Rattus norvegicus Paqr5 Progestin and adipoQ receptor family member 5

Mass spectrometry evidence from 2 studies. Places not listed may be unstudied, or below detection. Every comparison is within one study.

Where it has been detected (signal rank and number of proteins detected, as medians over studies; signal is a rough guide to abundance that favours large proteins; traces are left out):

• kidney tubules — no. 2700 of 5900 (1 study)
• prostate — no. 2600 of 3900 (1 study)
• glomerulus — no. 4100 of 6200 (1 study)

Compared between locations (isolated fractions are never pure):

• tubules vs glomeruli, after ex vivo perifusion — Rattus norvegicus — 2.9× higher (n=3)